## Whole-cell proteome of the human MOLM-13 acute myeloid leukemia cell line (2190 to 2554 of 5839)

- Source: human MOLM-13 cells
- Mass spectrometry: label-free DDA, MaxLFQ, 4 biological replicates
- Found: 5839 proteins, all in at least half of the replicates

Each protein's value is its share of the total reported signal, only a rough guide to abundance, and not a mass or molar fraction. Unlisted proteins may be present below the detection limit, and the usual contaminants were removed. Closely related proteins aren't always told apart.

Gene	Protein id	Protein name	Abundance (ppm)
NDUFS4	O43181	NADH dehydrogenase [ubiquinone] iron-sulfur protein 4, mitochondrial	56
RNPS1	Q15287	RNA-binding protein with serine-rich domain 1	56
ZFAND1	Q8TCF1	AN1-type zinc finger protein 1	56
PAIP1	Q9H074	Polyadenylate-binding protein-interacting protein 1	56
ADD1	P35611	Alpha-adducin	56
EIF2B4	Q9UI10	Translation initiation factor eIF2B subunit delta	56
CHID1	Q9BWS9	Chitinase domain-containing protein 1	56
CISD1	Q9NZ45	CDGSH iron-sulfur domain-containing protein 1	56
FANCI	Q9NVI1	Fanconi anemia group I protein	56
ALDH1B1	P30837	Aldehyde dehydrogenase X, mitochondrial	56
NOL11	Q9H8H0	Nucleolar protein 11	56
TEX10	Q9NXF1	Testis-expressed protein 10	56
MRPS23	Q9Y3D9	Small ribosomal subunit protein mS23	56
PRP4K	Q13523	Serine/threonine-protein kinase PRP4 homolog	56
CSNK1A1/CSNK1A1L	P48729	Casein kinase I isoform alpha	56
ATOX1	O00244	Copper transport protein ATOX1	56
RREB1	Q92766	Ras-responsive element-binding protein 1	55
HDHD2	Q9H0R4	Haloacid dehalogenase-like hydrolase domain-containing protein 2	55
PBDC1	Q9BVG4	Protein PBDC1	55
RBM22	Q9NW64	Pre-mRNA-splicing factor RBM22	55
CTCF	P49711	Transcriptional repressor CTCF	55
GIT1	Q9Y2X7	ARF GTPase-activating protein GIT1	55
RNF114	Q9Y508	E3 ubiquitin-protein ligase RNF114	55
SQSTM1	Q13501	Sequestosome-1	55
CD180	Q99467	CD180 antigen	55
PIK3R1	P27986	Phosphatidylinositol 3-kinase regulatory subunit alpha	55
TUBB4A	P04350	Tubulin beta-4A chain	55
UTP15	Q8TED0	U3 small nucleolar RNA-associated protein 15 homolog	55
PYCR3	Q53H96	Pyrroline-5-carboxylate reductase 3	55
SEPTIN11	Q9NVA2	Septin-11	55
DHX36	Q9H2U1	ATP-dependent DNA/RNA helicase DHX36	55
EIF4G3	O43432	Eukaryotic translation initiation factor 4 gamma 3	55
FGD3	Q5JSP0	FYVE, RhoGEF and PH domain-containing protein 3	55
EXOSC4	Q9NPD3	Exosome complex component RRP41	55
CUL4B	Q13620	Cullin-4B	55
OARD1	Q9Y530	ADP-ribose glycohydrolase OARD1	54
UBE4A	Q14139	Ubiquitin conjugation factor E4 A	54
TYMS	P04818	Thymidylate synthase	54
IKBKG	Q9Y6K9	NF-kappa-B essential modulator	54
WIPF1	O43516	WAS/WASL-interacting protein family member 1	54
CRYBG1	Q9Y4K1	Beta/gamma crystallin domain-containing protein 1	54
EXOSC6	Q5RKV6	Exosome complex component MTR3	54
KDM4B	O94953	Lysine-specific demethylase 4B	54
RECQL5	O94762	ATP-dependent DNA helicase Q5	54
PHKB	Q93100	Phosphorylase b kinase regulatory subunit beta	54
MFSD10	Q14728	Major facilitator superfamily domain-containing protein 10	54
TRMT1	Q9NXH9	tRNA (guanine(26)-N(2))-dimethyltransferase	54
MRPS31	Q92665	Small ribosomal subunit protein mS31	54
EHD4	Q9H223	EH domain-containing protein 4	54
CD70	P32970	CD70 antigen	54
ANKHD1	Q8IWZ3	Ankyrin repeat and KH domain-containing protein 1	54
POLDIP2	Q9Y2S7	Polymerase delta-interacting protein 2	54
LAS1L	Q9Y4W2	Ribosomal biogenesis protein LAS1L	54
BACC1	Q8IXM2	BPTF-associated chromatin complex component 1	53
MPI	P34949	Mannose-6-phosphate isomerase	53
DNAJC1	Q96KC8	DnaJ homolog subfamily C member 1	53
PPP1CB	P62140	Serine/threonine-protein phosphatase PP1-beta catalytic subunit	53
NELFA	Q9H3P2	Negative elongation factor A	53
DENR	O43583	Density-regulated protein	53
TARS2	Q9BW92	Threonine--tRNA ligase, mitochondrial	53
CYBA	P13498	Cytochrome b-245 light chain	53
THEM6	Q8WUY1	Protein THEM6	53
TERF2IP	Q9NYB0	Telomeric repeat-binding factor 2-interacting protein 1	53
RANBP3	Q9H6Z4	Ran-binding protein 3	53
WDR5	P61964	WD repeat-containing protein 5	53
WASF2	Q9Y6W5	Actin-binding protein WASF2	53
NDUFA6	P56556	NADH dehydrogenase [ubiquinone] 1 alpha subcomplex subunit 6	53
NOSIP	Q9Y314	Nitric oxide synthase-interacting protein	53
DHX38	Q92620	Pre-mRNA-splicing factor ATP-dependent RNA helicase PRP16	53
PRKAA1	Q13131	5'-AMP-activated protein kinase catalytic subunit alpha-1	53
ALG5	Q9Y673	Dolichyl-phosphate beta-glucosyltransferase	53
INTS13	Q9NVM9	Integrator complex subunit 13	53
MIX23	Q4VC31	Protein MIX23	52
CASP3	P42574	Caspase-3	52
THYN1	Q9P016	Thymocyte nuclear protein 1	52
USP48	Q86UV5	Ubiquitin carboxyl-terminal hydrolase 48	52
UTP18	Q9Y5J1	U3 small nucleolar RNA-associated protein 18 homolog	52
TFG	Q92734	Protein TFG	52
CC2D1A	Q6P1N0	Coiled-coil and C2 domain-containing protein 1A	52
TFIP11	Q9UBB9	Tuftelin-interacting protein 11	52
STRBP	Q96SI9	Spermatid perinuclear RNA-binding protein	52
MYG1	Q9HB07	MYG1 exonuclease	52
TCIRG1	Q13488	V-type proton ATPase 116 kDa subunit a 3	52
SEC23A	Q15436	Protein transport protein Sec23A	52
COMMD9	Q9P000	COMM domain-containing protein 9	52
GLYR1	Q49A26	Cytokine-like nuclear factor N-PAC	52
CAST	P20810	Calpastatin	52
RETSAT	Q6NUM9	All-trans-retinol 13,14-reductase	52
EVL	Q9UI08	Ena/VASP-like protein	52
DUSP3	P51452	Dual specificity protein phosphatase 3	52
SAMSN1	Q9NSI8	SAM domain-containing protein SAMSN-1	52
CHD3	Q12873	Chromodomain-helicase-DNA-binding protein 3	52
TP53RK	Q96S44	EKC/KEOPS complex subunit TP53RK	52
PTCD1	O75127	Pentatricopeptide repeat-containing protein 1, mitochondrial	52
DERL1	Q9BUN8	Derlin-1	52
SMARCB1	Q12824	SWI/SNF-related matrix-associated actin-dependent regulator of chromatin subfamily B member 1	52
ACOT2	P49753	Acyl-coenzyme A thioesterase 2, mitochondrial	51
FBP1	P09467	Fructose-1,6-bisphosphatase 1	51
PTDSS1	P48651	Phosphatidylserine synthase 1	51
RHOT2	Q8IXI1	Mitochondrial Rho GTPase 2	51
RBM6	P78332	RNA-binding protein 6	51
PRKACB	P22694	cAMP-dependent protein kinase catalytic subunit beta	51
MVD	P53602	Diphosphomevalonate decarboxylase	51
WDR75	Q8IWA0	WD repeat-containing protein 75	51
NELFB	Q8WX92	Negative elongation factor B	51
DGKZ	Q13574	Diacylglycerol kinase zeta	51
SKIC3	Q6PGP7	Superkiller complex protein 3	51
ZC3H11A	O75152	Zinc finger CCCH domain-containing protein 11A	51
GMDS	O60547	GDP-mannose 4,6 dehydratase	51
ATL2	Q8NHH9	Atlastin-2	51
MRPL39	Q9NYK5	Large ribosomal subunit protein mL39	51
COPZ1	P61923	Coatomer subunit zeta-1	51
CBX1	P83916	Chromobox protein homolog 1	51
OSGEP	Q9NPF4	tRNA N6-adenosine threonylcarbamoyltransferase	51
USP11	P51784	Ubiquitin carboxyl-terminal hydrolase 11	51
TRMT112	Q9UI30	Multifunctional methyltransferase subunit TRM112-like protein	51
GTF3C5	Q9Y5Q8	General transcription factor 3C polypeptide 5	51
PPP4R2	Q9NY27	Serine/threonine-protein phosphatase 4 regulatory subunit 2	51
SQLE	Q14534	Squalene monooxygenase	51
LAMTOR1	Q6IAA8	Ragulator complex protein LAMTOR1	51
EXOC2	Q96KP1	Exocyst complex component 2	51
TPMT	P51580	Thiopurine S-methyltransferase	51
BPNT2	Q9NX62	Golgi-resident adenosine 3',5'-bisphosphate 3'-phosphatase	51
DNAJC11	Q9NVH1	DnaJ homolog subfamily C member 11	51
PIK3R4	Q99570	Phosphoinositide 3-kinase regulatory subunit 4	51
TRIP11	Q15643	Thyroid receptor-interacting protein 11	50
SUMO3	P55854	Small ubiquitin-related modifier 3	50
BRCC3	P46736	Lys-63-specific deubiquitinase BRCC36	50
DDX56	Q9NY93	Probable ATP-dependent RNA helicase DDX56	50
ARMT1	Q9H993	Damage-control phosphatase ARMT1	50
ESF1	Q9H501	ESF1 homolog	50
HSDL2	Q6YN16	Hydroxysteroid dehydrogenase-like protein 2	50
PDLIM7	Q9NR12	PDZ and LIM domain protein 7	50
CGAS	Q8N884	Cyclic GMP-AMP synthase	50
CENPV	Q7Z7K6	Centromere protein V	50
MYO9B	Q13459	Unconventional myosin-IXb	50
CNOT9	Q92600	CCR4-NOT transcription complex subunit 9	50
DIABLO	Q9NR28	Diablo IAP-binding mitochondrial protein	50
HMBS	P08397	Porphobilinogen deaminase	50
PYCR1	P32322	Pyrroline-5-carboxylate reductase 1, mitochondrial	50
MFAP1	P55081	Microfibrillar-associated protein 1	50
FES	P07332	Tyrosine-protein kinase Fes/Fps	50
EML4	Q9HC35	Echinoderm microtubule-associated protein-like 4	50
HSPBP1	Q9NZL4	Hsp70-binding protein 1	50
TMED4	Q7Z7H5	Transmembrane emp24 domain-containing protein 4	50
MAGT1	Q9H0U3	Dolichyl-diphosphooligosaccharide--protein glycosyltransferase subunit MAGT1	50
STAT2	P52630	Signal transducer and activator of transcription 2	50
SCAF4	O95104	SR-related and CTD-associated factor 4	50
MRPS7	Q9Y2R9	Small ribosomal subunit protein uS7m	50
MRPS34	P82930	Small ribosomal subunit protein mS34	50
AAAS	Q9NRG9	Aladin	50
EXOSC8	Q96B26	Exosome complex component RRP43	50
ACBD3	Q9H3P7	Golgi resident protein GCP60	50
ZC3HC1	Q86WB0	Zinc finger C3HC-type protein 1	50
UBR7	Q8N806	Putative E3 ubiquitin-protein ligase UBR7	50
LRCH3	Q96II8	DISP complex protein LRCH3	50
PPIL4	Q8WUA2	Peptidyl-prolyl cis-trans isomerase-like 4	50
NOP16	Q9Y3C1	Nucleolar protein 16	50
ALDH6A1	Q02252	Methylmalonate-semialdehyde/malonate-semialdehyde dehydrogenase [acylating], mitochondrial	50
EIF2AK2	P19525	Interferon-induced, double-stranded RNA-activated protein kinase	50
AP3M1	Q9Y2T2	AP-3 complex subunit mu-1	50
GPHN	Q9NQX3	Gephyrin	49
CWF19L1	Q69YN2	CWF19-like protein 1	49
GALM	Q96C23	Galactose mutarotase	49
NOB1	Q9ULX3	RNA-binding protein NOB1	49
CD74	P04233	HLA class II histocompatibility antigen gamma chain	49
SLC27A2	O14975	Long-chain fatty acid transport protein 2	49
TBCD	Q9BTW9	Tubulin-specific chaperone D	49
SUGP2	Q8IX01	SURP and G-patch domain-containing protein 2	49
MSRA	Q9UJ68	Mitochondrial peptide methionine sulfoxide reductase	49
SRGAP2	O75044	SLIT-ROBO Rho GTPase-activating protein 2	49
DPM1	O60762	Dolichol-phosphate mannosyltransferase subunit 1	49
ELP3	Q9H9T3	Elongator complex protein 3	49
HEBP2	Q9Y5Z4	Heme-binding protein 2	49
UBA7	P41226	Ubiquitin-like modifier-activating enzyme 7	49
EIF2B5	Q13144	Translation initiation factor eIF2B subunit epsilon	49
BLVRA	P53004	Biliverdin reductase A	49
CERS2	Q96G23	Ceramide synthase 2	49
MRPL49	Q13405	Large ribosomal subunit protein mL49	49
RCN1	Q15293	Reticulocalbin-1	49
FHOD1	Q9Y613	FH1/FH2 domain-containing protein 1	49
SPECC1	Q5M775	Cytospin-B	49
MRPL44	Q9H9J2	Large ribosomal subunit protein mL44	49
P3H1	Q32P28	Prolyl 3-hydroxylase 1	49
RALA	P11233	Ras-related protein Ral-A	49
TRAPPC8	Q9Y2L5	Trafficking protein particle complex subunit 8	49
TMA16	Q96EY4	Translation machinery-associated protein 16	49
AFG2A	Q8NB90	ATPase family gene 2 protein homolog A	49
FOXK1	P85037	Forkhead box protein K1	49
PSME4	Q14997	Proteasome activator complex subunit 4	49
MRPS26	Q9BYN8	Small ribosomal subunit protein mS26	49
RIDA	P52758	2-iminobutanoate/2-iminopropanoate deaminase	49
TIA1	P31483	Cytotoxic granule associated RNA binding protein TIA1	49
TLN2	Q9Y4G6	Talin-2	49
YTHDC1	Q96MU7	YTH domain-containing protein 1	48
RPRD2	Q5VT52	Regulation of nuclear pre-mRNA domain-containing protein 2	48
CIP2A	Q8TCG1	Protein CIP2A	48
RASA1	P20936	Ras GTPase-activating protein 1	48
GYG1	P46976	Glycogenin-1	48
DDX52	Q9Y2R4	Probable ATP-dependent RNA helicase DDX52	48
POLE3	Q9NRF9	DNA polymerase epsilon subunit 3	48
EEFSEC	P57772	Selenocysteine-specific elongation factor	48
MRPL13	Q9BYD1	Large ribosomal subunit protein uL13m	48
RPP30	P78346	Ribonuclease P protein subunit p30	48
LARS2	Q15031	Leucine--tRNA ligase, mitochondrial	48
GNB2	P62879	Guanine nucleotide-binding protein G(I)/G(S)/G(T) subunit beta-2	48
MMUT	P22033	Methylmalonyl-CoA mutase, mitochondrial	48
NSD3	Q9BZ95	Histone-lysine N-methyltransferase NSD3	48
UTP4	Q969X6	U3 small nucleolar RNA-associated protein 4 homolog	48
SYNE1	Q8NF91	Nesprin-1	48
OXA1L	Q15070	Mitochondrial inner membrane protein OXA1L	48
SERPINH1	P50454	Serpin H1	48
HEBP1	Q9NRV9	Heme-binding protein 1	48
SYPL1	Q16563	Synaptophysin-like protein 1	48
ASF1B	Q9NVP2	Histone chaperone ASF1B	48
STAT6	P42226	Signal transducer and activator of transcription 6	48
WDR74	Q6RFH5	WD repeat-containing protein 74	48
SMAP2	Q8WU79	Stromal membrane-associated protein 2	48
ATRIP	Q8WXE1	ATR-interacting protein	48
NAGA	P17050	Alpha-N-acetylgalactosaminidase	47
VAPB	O95292	Vesicle-associated membrane protein-associated protein B/C	47
ETFDH	Q16134	Electron transfer flavoprotein-ubiquinone oxidoreductase, mitochondrial	47
NMD3	Q96D46	60S ribosomal export protein NMD3	47
ITGA4	P13612	Integrin alpha-4	47
LPXN	O60711	Leupaxin	47
NDUFAF4	Q9P032	NADH dehydrogenase [ubiquinone] 1 alpha subcomplex assembly factor 4	47
CHD1	O14646	Chromodomain-helicase-DNA-binding protein 1	47
SCO1	O75880	Protein SCO1 homolog, mitochondrial	47
TATDN1	Q6P1N9	Deoxyribonuclease TATDN1	47
TBXAS1	P24557	Thromboxane-A synthase	47
ZEB2	O60315	Zinc finger E-box-binding homeobox 2	47
NMI	Q13287	N-myc-interactor	47
PSMB10	P40306	Proteasome subunit beta type-10	47
UBE2J1	Q9Y385	Ubiquitin-conjugating enzyme E2 J1	47
WTAP	Q15007	Pre-mRNA-splicing regulator WTAP	47
CPQ	Q9Y646	Carboxypeptidase Q	47
SPEN	Q96T58	Msx2-interacting protein	47
PIGT	Q969N2	GPI-anchor transamidase component PIGT	47
LACTB	P83111	Serine beta-lactamase-like protein LACTB, mitochondrial	47
ZC3H18	Q86VM9	Zinc finger CCCH domain-containing protein 18	47
ERCC2	P18074	General transcription and DNA repair factor IIH helicase subunit XPD	47
ARHGAP18	Q8N392	Rho GTPase-activating protein 18	47
PPP1CC	P36873	Serine/threonine-protein phosphatase PP1-gamma catalytic subunit	47
OAT	P04181	Ornithine aminotransferase, mitochondrial	47
SEC11A	P67812	Signal peptidase complex catalytic subunit SEC11A	47
CHMP7	Q8WUX9	Charged multivesicular body protein 7	46
HINT2	Q9BX68	Adenosine 5'-monophosphoramidase HINT2	46
SRSF4	Q08170	Serine/arginine-rich splicing factor 4	46
WDR77	Q9BQA1	Methylosome protein WDR77	46
DBR1	Q9UK59	Lariat debranching enzyme	46
LEMD2	Q8NC56	LEM domain-containing protein 2	46
WRN	Q14191	Bifunctional 3'-5' exonuclease/ATP-dependent helicase WRN	46
MRPL11	Q9Y3B7	Large ribosomal subunit protein uL11m	46
PLD4	Q96BZ4	5'-3' exonuclease PLD4	46
RRP7A	Q9Y3A4	Ribosomal RNA-processing protein 7 homolog A	46
COPS6	Q7L5N1	COP9 signalosome complex subunit 6	46
NDUFB5	O43674	NADH dehydrogenase [ubiquinone] 1 beta subcomplex subunit 5, mitochondrial	46
CUL5	Q93034	Cullin-5	46
DICER1	Q9UPY3	Endoribonuclease Dicer	46
NPTN	Q9Y639	Neuroplastin	46
CHI3L1	P36222	Chitinase-3-like protein 1	46
NUP37	Q8NFH4	Nucleoporin Nup37	46
C8orf33	Q9H7E9	UPF0488 protein C8orf33	46
VPS11	Q9H270	Vacuolar protein sorting-associated protein 11 homolog	46
GNL2	Q13823	Nucleolar GTP-binding protein 2	46
RMC1	Q96DM3	Regulator of MON1-CCZ1 complex	46
DIS3L2	Q8IYB7	DIS3-like exonuclease 2	46
CD68	P34810	Macrosialin	46
ZCCHC8	Q6NZY4	Zinc finger CCHC domain-containing protein 8	46
WDR91	A4D1P6	WD repeat-containing protein 91	46
FAM91A1	Q658Y4	Protein FAM91A1	46
BRD3	Q15059	Bromodomain-containing protein 3	46
KRAS	P01116	GTPase KRas	46
ZC3H7A	Q8IWR0	Zinc finger CCCH domain-containing protein 7A	46
DOCK5	Q9H7D0	Dedicator of cytokinesis protein 5	46
CHCHD4	Q8N4Q1	Mitochondrial intermembrane space import and assembly protein 40	46
VWA8	A3KMH1	von Willebrand factor A domain-containing protein 8	46
SEC62	Q99442	Translocation protein SEC62	46
RSF1	Q96T23	Remodeling and spacing factor 1	46
AGFG1	P52594	Arf-GAP domain and FG repeat-containing protein 1	46
RNMT	O43148	mRNA cap guanine-N(7) methyltransferase	46
COPS7B	Q9H9Q2	COP9 signalosome complex subunit 7b	46
PSTPIP2	Q9H939	Proline-serine-threonine phosphatase-interacting protein 2	46
KPNA6	O60684	Importin subunit alpha-7	45
SKIC2	Q15477	Superkiller complex protein 2	45
KIF4A	O95239	Chromosome-associated kinesin KIF4A	45
ZNF143	P52747	Zinc finger protein 143	45
LSM2	Q9Y333	U6 snRNA-associated Sm-like protein LSm2	45
THUMPD1	Q9NXG2	THUMP domain-containing protein 1	45
ANXA6	E5RK69	Annexin	45
NBAS	A2RRP1	NBAS subunit of NRZ tethering complex	45
NCOA5	Q9HCD5	Nuclear receptor coactivator 5	45
HCCS	P53701	Holocytochrome c-type synthase	45
ABCF3	Q9NUQ8	ATP-binding cassette sub-family F member 3	45
EXOC3	O60645	Exocyst complex component 3	45
CKAP2	Q8WWK9	Cytoskeleton-associated protein 2	45
DDI2	Q5TDH0	Protein DDI1 homolog 2	45
SLC7A5	Q01650	Large neutral amino acids transporter small subunit 1	45
FAM50A	Q14320	Protein FAM50A	45
PPHLN1	Q8NEY8	Periphilin-1	45
PYM1	Q9BRP8	Partner of Y14 and mago	45
UBL5	Q9BZL1	Ubiquitin-like protein 5	45
CTDP1	Q9Y5B0	RNA polymerase II subunit A C-terminal domain phosphatase	45
ALDH1L2	Q3SY69	Mitochondrial 10-formyltetrahydrofolate dehydrogenase	45
NDUFAF2	Q8N183	NADH dehydrogenase [ubiquinone] 1 alpha subcomplex assembly factor 2	45
NDUFB4	O95168	NADH dehydrogenase [ubiquinone] 1 beta subcomplex subunit 4	45
NDUFA12	Q9UI09	NADH dehydrogenase [ubiquinone] 1 alpha subcomplex subunit 12	45
PCYOX1	Q9UHG3	Prenylcysteine oxidase 1	45
GTF3C4	Q9UKN8	General transcription factor 3C polypeptide 4	45
SETD3	Q86TU7	Actin-histidine N-methyltransferase	45
MRPS16	Q9Y3D3	Small ribosomal subunit protein bS16m	44
GAA	P10253	Lysosomal alpha-glucosidase	44
DDX41	Q9UJV9	Probable ATP-dependent RNA helicase DDX41	44
RAD23A	P54725	UV excision repair protein RAD23 homolog A	44
LSG1	Q9H089	Large subunit GTPase 1 homolog	44
DDX20	Q9UHI6	Probable ATP-dependent RNA helicase DDX20	44
CERT1	Q9Y5P4	Ceramide transfer protein	44
SCCPDH	Q8NBX0	Saccharopine dehydrogenase-like oxidoreductase	44
PSMF1	Q92530	Proteasome inhibitor PI31 subunit	44
VPS36	Q86VN1	Vacuolar protein-sorting-associated protein 36	44
INTS4	Q96HW7	Integrator complex subunit 4	44
SMNDC1	O75940	Survival of motor neuron-related-splicing factor 30	44
PALM2AKAP2	Q9Y2D5	PALM2-AKAP2 fusion protein	44
HIBCH	Q6NVY1	3-hydroxyisobutyryl-CoA hydrolase, mitochondrial	44
MRPL45	Q9BRJ2	Large ribosomal subunit protein mL45	44
RP2	O75695	Protein XRP2	44
SYTL1	Q8IYJ3	Synaptotagmin-like protein 1	44
KIF15	Q9NS87	Kinesin-like protein KIF15	44
IDH3G	P51553	Isocitrate dehydrogenase [NAD] subunit gamma, mitochondrial	44
SH3GL1	Q99961	Endophilin-A2	44
TMED3	Q9Y3Q3	Transmembrane emp24 domain-containing protein 3	44
PIK3CD	O00329	Phosphatidylinositol 4,5-bisphosphate 3-kinase catalytic subunit delta isoform	44
MAK16	Q9BXY0	Protein MAK16 homolog	44
DYNLRB1	Q9NP97	Dynein light chain roadblock-type 1	44
PI4KA	P42356	Phosphatidylinositol 4-kinase alpha	44
TP53BP1	Q12888	TP53-binding protein 1	44
RFTN1	Q14699	Raftlin	43
PPP1R27	Q86WC6	Protein phosphatase 1 regulatory subunit 27	43
GABPA	Q06546	GA-binding protein alpha chain	43
ZC3H14	Q6PJT7	Zinc finger CCCH domain-containing protein 14	43
LIMA1	Q9UHB6	LIM domain and actin-binding protein 1	43
POLR1D	Q9Y2S0	DNA-directed RNA polymerases I and III subunit RPAC2	43
SEH1L	Q96EE3	Nucleoporin SEH1	43
PRIM2	P49643	DNA primase large subunit	43
VPS4A	Q9UN37	Vacuolar protein sorting-associated protein 4A	43
ARHGAP35	Q9NRY4	Rho GTPase-activating protein 35	43
HMGN5	P82970	High mobility group nucleosome-binding domain-containing protein 5	43
PLCB2	Q00722	1-phosphatidylinositol 4,5-bisphosphate phosphodiesterase beta-2	43
VPS18	Q9P253	Vacuolar protein sorting-associated protein 18 homolog	43
TNFAIP3	P21580	Tumor necrosis factor alpha-induced protein 3	43
IST1	P53990	IST1 homolog	43
DCAF7	P61962	DDB1- and CUL4-associated factor 7	43
NADK2	Q4G0N4	NAD kinase 2, mitochondrial	43
CCNT1	O60563	Cyclin-T1	43
DCUN1D1	Q96GG9	DCN1-like protein 1	43
JPT2	Q9H910	Jupiter microtubule associated homolog 2	43
GATAD2B	Q8WXI9	Transcriptional repressor p66-beta	43
MRPL15	Q9P015	Large ribosomal subunit protein uL15m	43
SUPV3L1	Q8IYB8	ATP-dependent RNA helicase SUPV3L1, mitochondrial	43
PUM1	Q14671	Pumilio homolog 1	43
RER1	O15258	Protein RER1	43
POLR1E	Q9GZS1	DNA-directed RNA polymerase I subunit RPA49	43
INF2	Q27J81	Inverted formin-2	43
TPX2	Q9ULW0	Targeting protein for Xklp2	43
ZNF598	Q86UK7	E3 ubiquitin-protein ligase ZNF598	43